**PP_0884, Dipeptide ABC transporter, periplasmic peptide-binding protein in Pseudomonas putida [Q88PG6]**

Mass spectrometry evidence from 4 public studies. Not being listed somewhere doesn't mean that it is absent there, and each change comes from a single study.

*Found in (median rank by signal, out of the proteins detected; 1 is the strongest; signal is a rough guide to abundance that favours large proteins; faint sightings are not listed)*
• cultured cells — no. 1000 of 1900 (4 studies, 680 to 1200)

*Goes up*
• fleQ deletion vs parent strain — engineered Pseudomonas putida KT2440 strain 2162 cells — 1.7-fold (n=4)
• acetate vs glucose as carbon source — Pseudomonas putida KT2440 wild-type strain cultures — 5.2-fold (n=3)

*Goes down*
• 24 h vs 8 h in tubes — Pseudomonas putida KT2440 engineered strain 2595 — 4.7-fold (n=3)
• 48 h vs 8 h in tubes — Pseudomonas putida KT2440 engineered strain 2595 — quantified only in tube 8 h (n=3)